Secreted proteins of PGE2-preconditioned equine endometrial mesenchymal stem cells

Mesenchymal stem cells isolated from healthy mare endometrium were labelled with heavy-isotope arginine in SILAC medium. They were then preconditioned for 24 hours with 3 µM prostaglandin E2 in serum-free medium, a treatment the authors use to boost the cells' antifibrotic activity. The conditioned medium was collected before the cells were placed in co-culture with myofibroblasts.

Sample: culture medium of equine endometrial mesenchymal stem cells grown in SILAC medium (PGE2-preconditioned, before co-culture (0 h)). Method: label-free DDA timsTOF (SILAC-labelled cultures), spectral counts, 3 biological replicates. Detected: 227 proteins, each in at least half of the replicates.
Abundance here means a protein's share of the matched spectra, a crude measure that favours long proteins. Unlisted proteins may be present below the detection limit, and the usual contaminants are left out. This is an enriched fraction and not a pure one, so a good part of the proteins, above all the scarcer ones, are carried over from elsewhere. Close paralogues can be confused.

Symbol	Description	Share (%)
FN1	Fibronectin	6.6
ACTG1	Actin gamma 1	4.7
COL1A1	Collagen type I alpha 1 chain	4.1
COL1A2	Collagen type I alpha 2 chain	2.5
COL3A1	Collagen type III alpha 1 chain	2.5
DCN	Decorin	1.9
MYH9	Myosin-9	1.6
ENO1	phosphopyruvate hydratase	1.4
COL6A1	Collagen type VI alpha 1 chain	1.4
TNC	Tenascin C	1.3
FLNA	Filamin A	1.1
COL6A2	Collagen type VI alpha 2 chain	1.1
HSPA8	Heat shock cognate 71 kDa protein	1
MMP1	Interstitial collagenase	0.99
SERPINH1	Serpin H1	0.94
THBS1	Thrombospondin 1	0.93
COL5A1	Collagen type V alpha 1 chain	0.92
PDIA3	Protein disulfide-isomerase	0.88
ALDOA	Fructose-bisphosphate aldolase	0.87
FBLN1	Fibulin-1	0.87
SPARC	SPARC	0.84
TIMP1	Metalloproteinase inhibitor 1	0.8
LMNA	Lamin A/C	0.76
ACTN4	Actinin alpha 4	0.73
ECM1	Extracellular matrix protein 1	0.66
HSP90AA1	Heat shock protein HSP 90-alpha	0.66
VCAN	Versican core protein	0.66
GSN	Gelsolin	0.64
MMP2	72 kDa type IV collagenase	0.59
GAPDH	Glyceraldehyde-3-phosphate dehydrogenase	0.55
A0A9L0SBR8	Tubulin alpha chain	0.55
KCTD12	Potassium channel tetramerization domain containing 12	0.52
CLTC	Clathrin heavy chain	0.52
CLU	Clusterin	0.51
LUM	Lumican	0.48
PXDN	Peroxidasin	0.47
TUBB	Tubulin beta chain	0.46
ANXA2	Annexin	0.46
ACTB	Actin beta	0.46
MSN	Moesin	0.45
MMP9	Matrix metalloproteinase-9	0.43
PKM	Pyruvate kinase	0.43
COMP	Cartilage oligomeric matrix protein	0.42
COL6A3	Collagen type VI alpha 3 chain	0.42
SPTAN1	Spectrin alpha, non-erythrocytic 1	0.41
GC	Vitamin D-binding protein	0.41
ACTN1	Actinin alpha 1	0.4
ITIH3	Inter-alpha-trypsin inhibitor heavy chain H3	0.4
COL5A2	Collagen type V alpha 2 chain	0.39
SERPINE1	Plasminogen activator inhibitor 1	0.38
HSPA5	78 kDa glucose-regulated protein	0.38
PFN1	Profilin	0.37
SERPINF1	Serpin family F member 1	0.37
LOC100059239	C4a anaphylatoxin	0.36
BGN	Biglycan	0.36
KRT89	IF rod domain-containing protein	0.36
TUBB3	Tubulin beta chain	0.35
PGAM1	Phosphoglycerate mutase	0.35
DPYSL2	Dihydropyrimidinase-related protein 2	0.35
TPI1	Triosephosphate isomerase	0.34
HSP90AB1	Heat shock protein HSP 90-beta	0.33
TUBA4A	Tubulin alpha chain	0.32
HSPG2	Heparan sulfate proteoglycan 2	0.32
VCP	Transitional endoplasmic reticulum ATPase	0.32
EEF1A1	Elongation factor 1-alpha 1	0.32
LDHA	L-lactate dehydrogenase	0.31
RBP4	Retinol-binding protein 4	0.31
NUP210L	Nucleoporin 210 like	0.3
VCL	Vinculin	0.3
TPM4	Tropomyosin 4	0.3
JUP	Junction plakoglobin	0.29
FBN1	Fibrillin 1	0.28
A0A9L0RSJ9	Histone H4	0.27
CTSD	Cathepsin D	0.27
A0A9L0TQW9	IF rod domain-containing protein	0.26
VIM	Vimentin	0.26
WDR1	WD repeat domain 1	0.26
LOC111771777	Serpin domain-containing protein	0.25
F7D281	IF rod domain-containing protein	0.25
PRDX1	Peroxiredoxin-1	0.24
LOC100051754	Prothymosin alpha	0.24
P4HB	Protein disulfide-isomerase	0.24
DPYSL3	Dihydropyrimidinase like 3	0.23
GDI1	Rab GDP dissociation inhibitor	0.23
RNASE4	Ribonuclease 4	0.23
LDHB	L-lactate dehydrogenase	0.22
DSP	Desmoplakin	0.22
TIMP2	Metalloproteinase inhibitor 2	0.22
FBLN2	Fibulin 2	0.22
VNN1	Pantetheinase	0.22
CFL1	Cofilin 1	0.21
DKK3	Dickkopf WNT signaling pathway inhibitor 3	0.21
YWHAE	Tyrosine 3-monooxygenase/tryptophan 5-monooxygenase activation protein epsilon	0.21
PPIA	Peptidyl-prolyl cis-trans isomerase	0.21
TGFBI	Transforming growth factor-beta-induced protein ig-h3	0.21
IGFBP3	Insulin-like growth factor-binding protein 3	0.2
SERPINF2	Serpin family F member 2	0.2
LGALS1	Galectin	0.19
IGFBP6	Insulin like growth factor binding protein 6	0.18
PGK1	Phosphoglycerate kinase 1	0.18
MDH1	Malate dehydrogenase	0.18
HNRNPA2B1	Heterogeneous nuclear ribonucleoproteins A2/B1	0.18
AFM	Afamin	0.18
CFD	Complement factor D	0.18
EEF1G	Elongation factor 1-gamma	0.18
C1QTNF3	C1q and TNF related 3	0.18
H2BC8	Histone H2B	0.17
YWHAG	Tyrosine 3-monooxygenase/tryptophan 5-monooxygenase activation protein gamma	0.17
WARS1	Tryptophan--tRNA ligase, cytoplasmic	0.17
CFB	Complement factor B	0.17
YWHAZ	Tyrosine 3-monooxygenase/tryptophan 5-monooxygenase activation protein zeta	0.17
H1-4	H1.4 linker histone, cluster member	0.17
GDI2	Rab GDP dissociation inhibitor	0.17
A0A9L0TU46	Retinoic acid receptor responder protein 2	0.16
EMILIN1	Elastin microfibril interfacer 1	0.16
THBS2	Thrombospondin 2	0.16
PLOD3	procollagen-lysine 5-dioxygenase	0.16
LOC100061656	Alpha-2-macroglobulin	0.16
EEF2	Elongation factor 2	0.16
ACTA1	Actin alpha 1, skeletal muscle	0.15
ITIH1	Inter-alpha-trypsin inhibitor heavy chain H1	0.15
PCOLCE	Procollagen C-endopeptidase enhancer	0.15
LAMC1	Laminin subunit gamma 1	0.15
NFASC	Neurofascin	0.15
THBS4	Thrombospondin 4	0.15
SERPINA7	Thyroxine-binding globulin	0.15
AHCY	Adenosylhomocysteinase	0.15
ANXA1	Annexin A1	0.15
PGD	6-phosphogluconate dehydrogenase, decarboxylating	0.14
NME2	Nucleoside diphosphate kinase	0.14
IGFBP7	Insulin like growth factor binding protein 7	0.14
SERPINB2	Serpin family B member 2	0.14
CALU	Calumenin	0.14
FSTL1	Follistatin-related protein 1	0.14
ARHGDIA	Rho GDP-dissociation inhibitor 1	0.14
CXCL6	C-X-C motif chemokine 6	0.13
CLSTN1	Calsyntenin 1	0.13
POSTN	Periostin	0.13
ANXA5	Annexin	0.13
PDIA4	Protein disulfide-isomerase A4	0.12
HGFAC	HGF activator	0.12
PPIB	Peptidyl-prolyl cis-trans isomerase B	0.12
CTSB	Cathepsin B	0.12
C9	Complement component C9	0.12
PLAU	Urokinase-type plasminogen activator	0.12
MFAP2	Microfibril associated protein 2	0.11
HBB	Hemoglobin subunit beta	0.11
CSRP1	Cysteine and glycine-rich protein 1	0.11
IMPA1	Inositol-1-monophosphatase	0.1
HTRA1	HtrA serine peptidase 1	0.1
H1-5	H1.5 linker histone, cluster member	0.1
IGFBP2	Insulin-like growth factor-binding protein 2	0.1
A0A9L0SLD8	NmrA-like family domain-containing protein 1	0.098
TUBB4B	Tubulin beta chain	0.097
RARRES1	Retinoic acid receptor responder 1	0.096
PRCP	Prolylcarboxypeptidase	0.096
DDX39B	RNA helicase	0.094
APOA1	Apolipoprotein A-I	0.091
PSMA7	Proteasome subunit alpha type	0.09
F2	Prothrombin	0.088
CXCL8	C-X-C motif chemokine	0.086
HSP90B1	Heat shock protein 90 beta family member 1	0.086
QSOX1	Sulfhydryl oxidase	0.084
EIF4A3	RNA helicase	0.084
TAGLN	Transgelin	0.083
FLNC	Filamin C	0.082
CAPZB	F-actin-capping protein subunit beta	0.081
LOC100061763	Pregnancy zone protein	0.081
SERPINB6	Serpin B6	0.081
NPM1	Nucleophosmin	0.079
CRLF1	Cytokine receptor like factor 1	0.077
CAPG	Capping actin protein, gelsolin like	0.077
CAP1	Adenylyl cyclase-associated protein	0.076
CNTN1	Contactin-1	0.076
PRDX2	Peroxiredoxin-2	0.074
H3C12	Histone H3	0.072
PLG	Plasminogen	0.071
PEBP1	Phosphatidylethanolamine-binding protein 1	0.071
AKR1B1	Aldo-keto reductase family 1 member B	0.07
LOC100072592	Purine nucleoside phosphorylase	0.069
GPI	Glucose-6-phosphate isomerase	0.069
APP	Amyloid-beta A4 protein	0.067
PLOD1	Procollagen-lysine,2-oxoglutarate 5-dioxygenase 1	0.065
MEAK7	ADF-H domain-containing protein	0.065
CD44	CD44 antigen	0.065
EFEMP1	EGF containing fibulin extracellular matrix protein 1	0.065
EIF4A2	RNA helicase	0.065
MIP-2BETA	C-X-C motif chemokine	0.064
COL4A1	Collagen type IV alpha 1 chain	0.062
LTBP4	Latent transforming growth factor beta binding protein 4	0.062
ACTG2	Actin gamma 2, smooth muscle	0.062
BHMT	Betaine--homocysteine S-methyltransferase 1	0.06
ARG1	Arginase	0.06
DSTN	Destrin, actin depolymerizing factor	0.06
LAMB1	Laminin subunit beta 1	0.055
VASN	Vasorin	0.055
TXN	Thioredoxin	0.055
SPON2	Spondin 2	0.053
C7	Complement C7	0.053
ACTR3	Actin related protein 3	0.052
LOC100071714	C-C motif chemokine	0.052
OLFML3	Olfactomedin like 3	0.045
TKT	transketolase	0.045
CALR	Calreticulin	0.045
KRT7	Keratin, type II cytoskeletal 7	0.043
UBA1	E1 ubiquitin-activating enzyme	0.043
MYL12B	Myosin light chain 12B	0.043
TALDO1	Transaldolase	0.043
PSMA3	Proteasome subunit alpha type	0.041
AEBP1	AE binding protein 1	0.041
AGER	Advanced glycosylation end-product specific receptor	0.041
F6SHJ8	IF rod domain-containing protein	0.041
CDH13	Cadherin-13	0.041
F5	Coagulation factor V	0.038
NUDC	Nuclear migration protein nudC	0.038
ALB	Albumin	0.038
A0A3Q2HRV7	Profilin	0.036
CACNA2D1	Calcium voltage-gated channel auxiliary subunit alpha2delta 1	0.034
KNG1	Kininogen 1	0.031
TPPP3	Tubulin polymerization-promoting protein family member 3	0.031
DPP9	Myeloid derived growth factor	0.029
IGF2R	Insulin like growth factor 2 receptor	0.026
CCT3	T-complex protein 1 subunit gamma	0.026
CTSV	Cathepsin V	0.024
PLS3	Plastin-3	0.021
PSMA6	Proteasome subunit alpha type	0.021
RPLP0	Large ribosomal subunit protein uL10	0.021

Fibronectin and fibrillar collagens I and III rank near the top, with decorin, lumican, SPARC and type VI collagen, a matrix profile typical of stromal mesenchymal cells. Matrix-degrading enzymes MMP1, MMP2 and MMP9 are all detected, together with the inhibitor TIMP1. The stem-cell isolates were pooled, so the replicates are repeats from pooled cells, not from separate mares.